# Staphylococcus aureus SAUSA300_2287 (Putative membrane protein)

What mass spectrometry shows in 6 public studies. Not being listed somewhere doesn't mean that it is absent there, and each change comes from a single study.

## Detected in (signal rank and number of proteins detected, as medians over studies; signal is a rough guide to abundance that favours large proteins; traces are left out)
• cultured cells — rank 620 of 1600 (4 studies, 380 to 1000)

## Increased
• growth in milk vs growth on BHI — Staphylococcus aureus JE2 (MRSA) cultures grown on agar — 2.1-fold (n=5)

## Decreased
• 500 µM 2,2-dipyridyl (6 h) vs untreated — Staphylococcus aureus USA300 LAC wild-type cells grown in TSB — 1.7-fold (n=3)